Proteins in abundant-protein-depleted blood plasma from healthy adult humans

Blood plasma from healthy adult donors, collected before the COVID-19 pandemic, was passed over an affinity resin that removes fourteen of the most abundant plasma proteins, including albumin, IgG and fibrinogen. The remaining proteins were digested with trypsin, and the peptides were fractionated at high pH before label-free mass spectrometry. Depletion lets lower-abundance proteins be detected, but it changes the apparent ranking of the proteins it targets.

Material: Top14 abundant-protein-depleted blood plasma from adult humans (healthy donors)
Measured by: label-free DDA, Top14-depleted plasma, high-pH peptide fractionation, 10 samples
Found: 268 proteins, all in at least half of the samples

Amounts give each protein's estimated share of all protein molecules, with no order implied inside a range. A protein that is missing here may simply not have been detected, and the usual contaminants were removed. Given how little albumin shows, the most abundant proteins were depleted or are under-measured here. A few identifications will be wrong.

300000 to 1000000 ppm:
Q56G89 (Albumin).

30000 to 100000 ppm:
AHSG (Alpha-2-HS-glycoprotein); APOA1 (Apolipoprotein A-I); APOA2 (Apolipoprotein A-II); HPX (Hemopexin).

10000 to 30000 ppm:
A1BG (Alpha-1B-glycoprotein); APOA4 (Apolipoprotein A-IV); APOC3 (Apolipoprotein C-III); APOH (Beta-2-glycoprotein 1); C3 (Complement C3); GC (Vitamin D-binding protein); SERPINA3 (Alpha-1-antichymotrypsin); TTR (Transthyretin).

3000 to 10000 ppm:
AMBP (Protein AMBP); APCS (Serum amyloid P-component); APOB (Apolipoprotein B-100); APOC1 (Apolipoprotein C-I); APOC2 (Apolipoprotein C-II); APOD (Apolipoprotein D); APOE (Apolipoprotein E); B4E1D8 (C4b-binding protein alpha chain); B7Z1F8 (cDNA FLJ53025, highly similar to Complement C4-B); C1QB (Complement C1q subcomponent subunit B); C1QC (Complement C1q subcomponent subunit C); CFB (Complement factor B); CLU (Clusterin); F2 (Prothrombin); GSN (Gelsolin); ITIH2 (Inter-alpha-trypsin inhibitor heavy chain H2); ITIH4 (Inter-alpha-trypsin inhibitor heavy chain H4); KNG1 (Kininogen-1); PF4 (Platelet factor 4); PLG (Plasminogen); PON1 (Serum paraoxonase/arylesterase 1); RBP4 (Retinol-binding protein 4); SERPINA1 (Alpha-1-antitrypsin); SERPINC1 (Antithrombin-III); SERPIND1 (Heparin cofactor 2); SERPINF2 (Alpha-2-antiplasmin); SERPING1 (Plasma protease C1 inhibitor); TMSB4X (Thymosin beta-4); VTN (Vitronectin).

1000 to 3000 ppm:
ACTA1/ACTC1/ACTG2/… (Actin, alpha skeletal muscle); AFM (Afamin); APOM (Apolipoprotein M); B4E1B2 (Serotransferrin); C1R (Complement C1r subcomponent); C1S (Complement C1s subcomponent); C4BPB (C4b-binding protein beta chain); C5 (Complement C5); C8A (Complement component C8 alpha chain); C8B (Complement component C8 beta chain); C8G (Complement component C8 gamma chain); C9 (Complement component C9); CFHR1 (Complement factor H-related protein 1); IGFALS (Insulin-like growth factor-binding protein complex acid labile subunit); IGHG3 (Immunoglobulin heavy constant gamma 3); KLKB1 (Plasma kallikrein); LUM (Lumican); PGLYRP2 (N-acetylmuramoyl-L-alanine amidase); PPBP (Platelet basic protein); Q6LAM1 (Heavy chain of factor I); SAA4 (Serum amyloid A-4 protein); SERPINA4 (Kallistatin).
SERPINA6 (Corticosteroid-binding globulin); SERPINF1 (Pigment epithelium-derived factor).

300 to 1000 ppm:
A2M (Alpha-2-macroglobulin); ADIPOQ (Adiponectin); APOL1 (Apolipoprotein L1); AZGP1 (Zinc-alpha-2-glycoprotein); B2R5G8 (Serum amyloid A protein); C1QA (Complement C1q subcomponent subunit A); C6 (Complement component C6); C7 (Complement component C7); CFP (Properdin); CPN1 (Carboxypeptidase N catalytic chain); CPN2 (Carboxypeptidase N subunit 2); F13B (Coagulation factor XIII B chain); F9 (Coagulation factor IX); FBLN1 (Fibulin-1); FCN3 (Ficolin-3); FGA (Fibrinogen alpha chain); GPX3 (Glutathione peroxidase 3); HABP2 (Factor VII-activating protease); HP (Haptoglobin); IGHM (Immunoglobulin heavy constant mu); ITIH3 (Inter-alpha-trypsin inhibitor heavy chain H3); LGALS3BP (Galectin-3-binding protein); ORM1 (Alpha-1-acid glycoprotein 1); PROS1 (Vitamin K-dependent protein S); SELENOP (Selenoprotein P); SERPINA7 (Thyroxine-binding globulin).

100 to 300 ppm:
APOF (Apolipoprotein F); ATRN (Attractin); B2M (Beta-2-microglobulin); BCHE (Cholinesterase); BTD (Biotinidase); C1RL (Complement C1r subcomponent-like protein); C2 (Complement C2); CD14 (Monocyte differentiation antigen CD14); CFHR2 (Complement factor H-related protein 2); CFL1 (Cofilin-1); CNDP1 (Beta-Ala-His dipeptidase); CPB2 (Carboxypeptidase B2); ECM1 (Extracellular matrix protein 1); F10 (Coagulation factor X); F13A1 (Coagulation factor XIII A chain); F5 (Coagulation factor V); FERMT3 (Fermitin family homolog 3); FETUB (Fetuin-B); FN1 (Fibronectin); GPLD1 (Phosphatidylinositol-glycan-specific phospholipase D); HGFAC (Hepatocyte growth factor activator serine protease); IGFBP3 (Insulin-like growth factor-binding protein 3); IGHV3-72 (Immunoglobulin heavy variable 3-72).
IGKV1-5 (Immunoglobulin kappa variable 1-5); IGKV2-40/IGKV2-28/IGKV2D-28/… (Immunoglobulin kappa variable 2-40); LBP (Lipopolysaccharide-binding protein); LCAT (Phosphatidylcholine-sterol acyltransferase); LYZ (Lysozyme C); MASP1 (Mannan-binding lectin serine protease 1); PFN1 (Profilin-1); PROC (Vitamin K-dependent protein C); PZP (Pregnancy zone protein); SAA1 (Serum amyloid A protein); SHBG (Sex hormone-binding globulin); TAGLN2 (Transgelin-2); YWHAZ (14-3-3 protein zeta/delta).

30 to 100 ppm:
ALDOA (Fructose-bisphosphate aldolase A); APOC4 (Apolipoprotein C-IV); CD44 (CD44 antigen); CD5L (CD5 antigen-like); CFD (Complement factor D); CFHR3 (Complement factor H-related protein 3); CFHR4 (Complement factor H-related protein 4); CFHR5 (Complement factor H-related protein 5); CRISP3 (Cysteine-rich secretory protein 3); CST3 (Cystatin-C); DEFA3/DEFA1 (Neutrophil defensin 3); DKFZp686M0562 (Uncharacterized protein DKFZp686M0562); EFEMP1 (EGF-containing fibulin-like extracellular matrix protein 1); F11 (Coagulation factor XI); FGG (Fibrinogen gamma chain); FLNA (Filamin-A); GAPDH (Glyceraldehyde-3-phosphate dehydrogenase); GIGYF2 (GRB10-interacting GYF protein 2); IGFBP4 (Insulin-like growth factor-binding protein 4); IGKV4-1 (Immunoglobulin kappa variable 4-1); JCHAIN (Immunoglobulin J chain); LDHB (L-lactate dehydrogenase B chain); MASP2 (Mannan-binding lectin serine protease 2).
MST1 (Hepatocyte growth factor-like protein); ORM2 (Alpha-1-acid glycoprotein 2); PCYOX1 (Prenylcysteine oxidase 1); PLEK (Pleckstrin); PLTP (Phospholipid transfer protein); QSOX1 (Sulfhydryl oxidase 1); RAP1B (Ras-related protein Rap-1b); RARRES2 (Retinoic acid receptor responder protein 2); SCGB3A1 (Secretoglobin family 3A member 1); SELL (L-selectin); SERPINA10 (Protein Z-dependent protease inhibitor); SERPINA5 (Plasma serine protease inhibitor); SPP2 (Secreted phosphoprotein 24); TLN1 (Talin-1); TPM4 (Tropomyosin alpha-4 chain); VASN (Vasorin); ZNF445 (Zinc finger protein 445).

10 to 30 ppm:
ACTN1 (Alpha-actinin-1); ANG (Angiogenin); APMAP (Adipocyte plasma membrane-associated protein); CALM3 (Calmodulin); CALR (Calreticulin); CAP1 (Adenylyl cyclase-associated protein 1); CDH5 (Cadherin-5); CETP (Cholesteryl ester transfer protein); CLIC1 (Chloride intracellular channel protein 1); COLEC11 (Collectin-11); COMP (Cartilage oligomeric matrix protein); CRTAC1 (Cartilage acidic protein 1); CSF1R (Macrophage colony-stimulating factor 1 receptor); DBH (Dopamine beta-hydroxylase); ENO1 (Alpha-enolase); F7 (Coagulation factor VII); FARP2 (FERM, ARHGEF and pleckstrin domain-containing protein 2); FCGR3A (Low affinity immunoglobulin gamma Fc region receptor III-A); FGB (Fibrinogen beta chain); HBA1 (Hemoglobin subunit alpha); HBB (Hemoglobin subunit beta); HPR (Haptoglobin-related protein); ICAM2 (Intercellular adhesion molecule 2); IL1RAP (Interleukin-1 receptor accessory protein); ITGB3 (Integrin beta-3); LCP1 (Plastin-2); LMAN2 (Vesicular integral-membrane protein VIP36); MBL2 (Mannose-binding protein C); PARVB (Beta-parvin).
PI16 (Peptidase inhibitor 16); PKM (Pyruvate kinase PKM); PON3 (Serum paraoxonase/lactonase 3); PPIA (Peptidyl-prolyl cis-trans isomerase A); PRG4 (Proteoglycan 4); PROCR (Endothelial protein C receptor); PROZ (Vitamin K-dependent protein Z); PTGDS (Prostaglandin-H2 D-isomerase); SH3BGRL3 (SH3 domain-binding glutamic acid-rich-like protein 3); SPARC (SPARC); SPARCL1 (SPARC-like protein 1); TGFBI (Transforming growth factor-beta-induced protein ig-h3); TIMP1 (Metalloproteinase inhibitor 1); VCL (Vinculin); VNN1 (Pantetheinase); VWF (von Willebrand factor); ZYX (Zyxin).

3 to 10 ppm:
ADAMTS13 (A disintegrin and metalloproteinase with thrombospondin motifs 13); B4E2L8 (protein-glutamine gamma-glutamyltransferase); CA1 (Carbonic anhydrase 1); CA2 (Carbonic anhydrase 2); CD93/PCSK1N (Complement component C1q receptor); CDH13 (Cadherin-13); CHL1 (Neural cell adhesion molecule L1-like protein); COLEC10 (Collectin-10); CORO1A (Coronin-1A); EHD3 (EH domain-containing protein 3); FCGBP (IgGFc-binding protein); FCN2 (Ficolin-2).
FHL1 (Four and a half LIM domains protein 1); GGH (Gamma-glutamyl hydrolase); GP5 (Platelet glycoprotein V); GSTO1 (Glutathione S-transferase omega-1); HSPA5 (Endoplasmic reticulum chaperone BiP); HSPA8 (Heat shock cognate 71 kDa protein); IGFBP2 (Insulin-like growth factor-binding protein 2); IGFBP6 (Insulin-like growth factor-binding protein 6); LTF (Lactotransferrin); MAN1A1 (Mannosyl-oligosaccharide 1,2-alpha-mannosidase IA); NCAM1 (Neural cell adhesion molecule 1); PCOLCE (Procollagen C-endopeptidase enhancer 1).
PDLIM1 (PDZ and LIM domain protein 1); PEPD (Xaa-Pro dipeptidase); PGK1 (Phosphoglycerate kinase 1); PLA2G7 (Platelet-activating factor acetylhydrolase); PLXDC2 (Plexin domain-containing protein 2); PRDX6 (Peroxiredoxin-6); PRG2 (Bone marrow proteoglycan); PTPRJ (Receptor-type tyrosine-protein phosphatase eta); SERPINA11 (Serpin A11); TNXB (Tenascin-X); TPI1 (Triosephosphate isomerase); TPM3 (Tropomyosin 3).
TUBA4A (Tubulin alpha-4A chain); TUBB1 (Tubulin beta-1 chain).

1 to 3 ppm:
ANPEP (Aminopeptidase N); HSP90B1 (Endoplasmin); ILK (Scaffold protein ILK); MCAM (Cell surface glycoprotein MUC18); MINPP1 (Multiple inositol polyphosphate phosphatase 1); MMP2 (72 kDa type IV collagenase); MMRN2 (Multimerin-2); MYH9 (Myosin-9); THBS4 (Thrombospondin-4); WDR1 (WD repeat-containing protein 1); WIZ (Protein Wiz); ZNFX1 (NFX1-type zinc finger-containing protein 1).

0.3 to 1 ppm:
HSPG2 (Basement membrane-specific heparan sulfate proteoglycan core protein); VCAM1 (Vascular cell adhesion protein 1).

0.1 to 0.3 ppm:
MMRN1 (Multimerin-1).

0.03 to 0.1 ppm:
TTN (Titin).

Values are shares of the total protein signal, not absolute amounts. Albumin still ranks first despite depletion, because removal is incomplete and albumin starts at a very high concentration. Apolipoproteins of high-density lipoprotein (APOA1, APOA2, APOC3, APOA4) and liver-made carriers and protease inhibitors such as hemopexin, fetuin-A and transthyretin fill the top of the list. Haptoglobin sits unusually low, which reflects its removal by depletion rather than its natural plasma level.